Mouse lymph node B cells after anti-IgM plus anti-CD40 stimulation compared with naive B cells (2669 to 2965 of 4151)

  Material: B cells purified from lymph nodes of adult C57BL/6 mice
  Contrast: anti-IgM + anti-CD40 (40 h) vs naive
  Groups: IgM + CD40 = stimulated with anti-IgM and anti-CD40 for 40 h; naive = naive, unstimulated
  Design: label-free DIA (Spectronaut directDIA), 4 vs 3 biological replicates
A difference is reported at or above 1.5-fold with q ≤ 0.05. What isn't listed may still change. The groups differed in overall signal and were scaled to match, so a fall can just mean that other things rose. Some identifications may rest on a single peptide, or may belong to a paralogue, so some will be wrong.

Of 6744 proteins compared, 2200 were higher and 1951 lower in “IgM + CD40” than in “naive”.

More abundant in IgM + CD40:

| gene name | factor | replicates agreeing |
| --- | --- | --- |
| Dap3 | 2.3x | 4/4 |
| Tbl2 | 2.3x | 4/4 |
| Casp7 | 2.3x | 4/4 |
| Rps15 | 2.3x | 4/4 |
| Ubl4a | 2.3x | 4/4 |
| Psmf1 | 2.3x | 4/4 |
| Eif2b2 | 2.3x | 4/4 |
| Bop1 | 2.3x | 4/4 |
| Stim2 | 2.3x | 4/4 |
| Nup50 | 2.3x | 4/4 |
| Nol6 | 2.3x | 4/4 |
| Afg3l1 | 2.3x | 4/4 |
| Mrpl21 | 2.3x | 4/4 |
| Ssna1 | 2.3x | 4/4 |
| Mrpl11 | 2.3x | 4/4 |
| Eif3a | 2.3x | 4/4 |
| Nme1 | 2.3x | 4/4 |
| Naa40 | 2.3x | 4/4 |
| Wbp4 | 2.3x | 4/4 |
| Vps26b | 2.3x | 4/4 |
| Psmb6 | 2.3x | 4/4 |
| Mrps18b | 2.3x | 4/4 |
| Trmt1l | 2.3x | 4/4 |
| Med15 | 2.3x | 4/4 |
| Atp2a2 | 2.3x | 4/4 |
| Uchl5 | 2.3x | 4/4 |
| Il4i1 | 2.3x | 4/4 |
| Eif2b1 | 2.3x | 4/4 |
| Tcf3 | 2.3x | 4/4 |
| Hsp90b1 | 2.3x | 4/4 |
| Mrps33 | 2.3x | 4/4 |
| Reep4 | 2.3x | 4/4 |
| Rrs1 | 2.3x | 4/4 |
| Fkbp8 | 2.3x | 4/4 |
| Bet1l | 2.3x | 4/4 |
| Dvl2 | 2.3x | 4/4 |
| Eif4a2 | 2.3x | 4/4 |
| Pld3 | 2.3x | 4/4 |
| Pdk3 | 2.3x | 4/4 |
| Mmgt1 | 2.3x | 4/4 |
| Ecpas | 2.3x | 4/4 |
| Timm50 | 2.3x | 4/4 |
| Mrpl24 | 2.3x | 4/4 |
| Erap1 | 2.3x | 4/4 |
| St14 | 2.3x | 4/4 |
| Suv39h1 | 2.3x | 4/4 |
| Rfc2 | 2.3x | 4/4 |
| Echdc1 | 2.3x | 4/4 |
| Degs1 | 2.3x | 4/4 |
| Mrps11 | 2.3x | 4/4 |
| Ythdf1 | 2.3x | 4/4 |
| Eif2s3x | 2.3x | 4/4 |
| Gaa | 2.3x | 4/4 |
| Hgh1 | 2.3x | 4/4 |
| Hsp90aa1 | 2.3x | 4/4 |
| Ankmy2 | 2.2x | 4/4 |
| Ddx56 | 2.2x | 4/4 |
| Eif3k | 2.2x | 4/4 |
| Afg2a | 2.2x | 4/4 |
| Yeats2 | 2.2x | 4/4 |
| Rbpj | 2.2x | 4/4 |
| Nap1l1 | 2.2x | 4/4 |
| Ergic1 | 2.2x | 4/4 |
| Carnmt1 | 2.2x | 4/4 |
| Tbrg4 | 2.2x | 4/4 |
| Eif3d | 2.2x | 4/4 |
| Xpo4 | 2.2x | 4/4 |
| Canx | 2.2x | 4/4 |
| Tango6 | 2.2x | 4/4 |
| Eif1 | 2.2x | 4/4 |
| Arnt | 2.2x | 4/4 |
| Mrpl41 | 2.2x | 4/4 |
| Bysl | 2.2x | 4/4 |
| Marf1 | 2.2x | 4/4 |
| Wls | 2.2x | 4/4 |
| Rrp7a | 2.2x | 4/4 |
| Zpr1 | 2.2x | 4/4 |
| Rnft1 | 2.2x | 3/3 |
| Fcf1 | 2.2x | 4/4 |
| Serf2 | 2.2x | 4/4 |
| Paox | 2.2x | 4/4 |
| Dalrd3 | 2.2x | 4/4 |
| Eloc | 2.2x | 4/4 |
| Selenoi | 2.2x | 3/3 |
| Ube2e1 | 2.2x | 4/4 |
| Rps7 | 2.2x | 4/4 |
| Nde1 | 2.2x | 4/4 |
| Rbms3 | 2.2x | 4/4 |
| Ciao2a | 2.2x | 4/4 |
| Rars1 | 2.2x | 4/4 |
| Git1 | 2.2x | 4/4 |
| Pdap1 | 2.2x | 4/4 |
| Surf2 | 2.2x | 4/4 |
| Pfkl | 2.2x | 4/4 |
| Nfatc1 | 2.2x | 4/4 |
| Elp1 | 2.2x | 4/4 |
| Abce1 | 2.2x | 4/4 |
| Kat14 | 2.2x | 4/4 |
| Cyb5b | 2.2x | 4/4 |
| Mrpl10 | 2.2x | 4/4 |
| Ntmt1 | 2.2x | 4/4 |
| Cox20 | 2.2x | 4/4 |
| Mars1 | 2.2x | 4/4 |
| Nsun5 | 2.2x | 4/4 |
| Rmi1 | 2.2x | 4/4 |
| Xpo5 | 2.2x | 4/4 |
| Ell | 2.2x | 4/4 |
| Dusp12 | 2.2x | 4/4 |
| Arrdc1 | 2.2x | 4/4 |
| Txndc5 | 2.2x | 4/4 |
| Cdk7 | 2.2x | 4/4 |
| Hprt1 | 2.2x | 4/4 |
| Atp5f1d | 2.2x | 4/4 |
| Polr3e | 2.2x | 4/4 |
| Eif3e | 2.2x | 4/4 |
| Mrpl28 | 2.2x | 4/4 |
| Mnat1 | 2.2x | 4/4 |
| Oxct1 | 2.2x | 4/4 |
| Ube2j2 | 2.2x | 4/4 |
| Rps6kb1 | 2.2x | 4/4 |
| Cnot8 | 2.1x | 4/4 |
| Rrbp1 | 2.1x | 4/4 |
| Rpl7a | 2.1x | 4/4 |
| Pcyt2 | 2.1x | 4/4 |
| Nup188 | 2.1x | 4/4 |
| Elob | 2.1x | 4/4 |
| Mars2 | 2.1x | 4/4 |
| Rasal1 | 2.1x | 4/4 |
| Arl2 | 2.1x | 4/4 |
| Tubb2b | 2.1x | 3/3 |
| Ppp5c | 2.1x | 4/4 |
| Ckap5 | 2.1x | 4/4 |
| Golgb1 | 2.1x | 4/4 |
| Jpt1 | 2.1x | 4/4 |
| Gcn1 | 2.1x | 4/4 |
| Nle1 | 2.1x | 4/4 |
| Tdp2 | 2.1x | 4/4 |
| Tor1aip2 | 2.1x | 4/4 |
| Dnajb6 | 2.1x | 4/4 |
| Ngdn | 2.1x | 4/4 |
| Rpap1 | 2.1x | 4/4 |
| Cdc37 | 2.1x | 4/4 |
| Rbm38 | 2.1x | 4/4 |
| Gadd45gip1 | 2.1x | 4/4 |
| Xiap | 2.1x | 4/4 |
| Mbd3 | 2.1x | 4/4 |
| Mrpl2 | 2.1x | 4/4 |
| Med30 | 2.1x | 4/4 |
| Katnal2 | 2.1x | 4/4 |

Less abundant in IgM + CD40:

| gene | factor | replicates agreeing |
| --- | --- | --- |
| Fam53c | 2.1x | 3/3 |
| Slc44a2 | 2.1x | 4/4 |
| Traf3ip2 | 2.1x | 4/4 |
| Mplkip | 2.1x | 4/4 |
| Nipsnap1 | 2.1x | 4/4 |
| Usp3 | 2.1x | 4/4 |
| Serpinb6 | 2.1x | 4/4 |
| Fam107b | 2.1x | 4/4 |
| Grk2 | 2.1x | 4/4 |
| Lta4h | 2.1x | 4/4 |
| Tsc2 | 2.1x | 4/4 |
| Kdm5a | 2.1x | 4/4 |
| N4bp1 | 2.1x | 4/4 |
| Tmem260 | 2.1x | 4/4 |
| Ptprc | 2.1x | 4/4 |
| Prdm2 | 2.1x | 4/4 |
| Ate1 | 2.1x | 4/4 |
| Kat8 | 2.1x | 4/4 |
| Mtnd4 | 2.1x | 4/4 |
| Pdlim2 | 2.1x | 4/4 |
| Clic1 | 2.1x | 4/4 |
| Mtr | 2.1x | 4/4 |
| Psmb10 | 2.1x | 4/4 |
| Trim24 | 2.1x | 4/4 |
| Nars2 | 2.1x | 4/4 |
| Dock2 | 2.1x | 4/4 |
| Arhgap27 | 2.1x | 4/4 |
| Ctdsp1 | 2.1x | 4/4 |
| Fahd1 | 2.1x | 4/4 |
| Ttc7a | 2.1x | 4/4 |
| Sephs1 | 2.1x | 4/4 |
| Cds2 | 2.1x | 4/4 |
| Capza1 | 2.1x | 4/4 |
| Bltp3b | 2.1x | 4/4 |
| Tasor2 | 2.1x | 4/4 |
| Psd4 | 2.1x | 4/4 |
| Prkag1 | 2.1x | 4/4 |
| Mapk3 | 2.1x | 4/4 |
| Vps13c | 2.1x | 4/4 |
| Herc1 | 2x | 4/4 |
| Zfx | 2x | 4/4 |
| Eci1 | 2x | 4/4 |
| Cyb5r1 | 2x | 4/4 |
| Slc9a6 | 2x | 4/4 |
| Lpgat1 | 2x | 4/4 |
| Cap1 | 2x | 4/4 |
| Cryzl2 | 2x | 4/4 |
| Dxo | 2x | 4/4 |
| C2cd5 | 2x | 4/4 |
| Sh3kbp1 | 2x | 4/4 |
| As3mt | 2x | 4/4 |
| Pld4 | 2x | 4/4 |
| Igkv3-7 | 2x | 4/4 |
| Sh3bgrl3 | 2x | 4/4 |
| Cab39l | 2x | 4/4 |
| Pdcd10 | 2x | 4/4 |
| Pptc7 | 2x | 4/4 |
| Fam120b | 2x | 3/3 |
| Pstpip1 | 2x | 4/4 |
| Mrtfa | 2x | 4/4 |
| Hdhd5 | 2x | 4/4 |
| Chtop | 2x | 4/4 |
| Scamp3 | 2x | 4/4 |
| Trappc13 | 2x | 4/4 |
| Malt1 | 2x | 4/4 |
| Irak1 | 2x | 4/4 |
| Phactr4 | 2x | 4/4 |
| Ebag9 | 2x | 4/4 |
| Rnf170 | 2x | 4/4 |
| Nrbp1 | 2x | 4/4 |
| Cd200 | 2x | 4/4 |
| Fermt3 | 2x | 4/4 |
| Suclg2 | 2x | 4/4 |
| Maz | 2x | 4/4 |
| Plcg2 | 2x | 4/4 |
| Ap1g2 | 2x | 4/4 |
| Dynlt3 | 2x | 4/4 |
| Ubtf | 2x | 4/4 |
| Tsc1 | 2x | 4/4 |
| Stk3 | 2x | 4/4 |
| Pcbd2 | 2x | 4/4 |
| Vps18 | 2x | 4/4 |
| Mndal | 2x | 4/4 |
| Osgep | 2x | 4/4 |
| Tcea1 | 2x | 4/4 |
| Tcof1 | 2x | 4/4 |
| Stk26 | 2x | 4/4 |
| Wdr41 | 2x | 4/4 |
| Brd1 | 2x | 4/4 |
| Impa1 | 2x | 4/4 |
| Snx6 | 2x | 4/4 |
| Tor3a | 2x | 4/4 |
| Pkn1 | 2x | 4/4 |
| Hnrnpul2 | 2x | 4/4 |
| Ugp2 | 2x | 4/4 |
| Coro1b | 2x | 4/4 |
| Pafah1b3 | 2x | 4/4 |
| Gabpb1 | 2x | 4/4 |
| Cir1 | 2x | 4/4 |
| Hnrnph3 | 2x | 4/4 |
| Anks1a | 2x | 4/4 |
| Mtm1 | 2x | 4/4 |
| Wrap53 | 2x | 4/4 |
| Sesn3 | 2x | 2/2 |
| Scaf4 | 2x | 4/4 |
| Custos | 2x | 4/4 |
| Ptpa | 2x | 4/4 |
| Pfn1 | 2x | 4/4 |
| Dek | 2x | 4/4 |
| Arfgef2 | 2x | 4/4 |
| Dnajc9 | 2x | 4/4 |
| Xpnpep3 | 2x | 4/4 |
| Acads | 2x | 4/4 |
| Rab33b | 2x | 4/4 |
| Celf2 | 2x | 4/4 |
| Lgals1 | 2x | 4/4 |
| Dpf2 | 2x | 4/4 |
| P06330 | 2x | 4/4 |
| Chmp1a | 2x | 4/4 |
| Chd2 | 2x | 4/4 |
| Angel2 | 2x | 4/4 |
| Rdh13 | 2x | 4/4 |
| H2az1/H2az2 | 2x | 4/4 |
| Actr10 | 2x | 4/4 |
| Itsn2 | 2x | 4/4 |
| Irf9 | 2x | 4/4 |
| Endod1 | 2x | 2/2 |
| F5 | 2x | 4/4 |
| Ptpn6 | 2x | 4/4 |
| Bcl7b | 2x | 4/4 |
| Elf2 | 2x | 4/4 |
| Kpna1 | 2x | 4/4 |
| Prrc1 | 2x | 4/4 |
| Babam2 | 2x | 4/4 |
| Cyth1 | 2x | 4/4 |
| Wdr1 | 2x | 4/4 |
| Tpd52 | 1.9x | 4/4 |
| Nt5dc1 | 1.9x | 4/4 |
| rp9 | 1.9x | 4/4 |
| Pitpna | 1.9x | 4/4 |
| Dnm2 | 1.9x | 4/4 |
| Mccc1 | 1.9x | 4/4 |
| Nsmaf | 1.9x | 4/4 |
| Evl | 1.9x | 4/4 |
| Capzb | 1.9x | 4/4 |
| Nop10 | 1.9x | 4/4 |
| Wdr24 | 1.9x | 4/4 |
| Gmfb | 1.9x | 4/4 |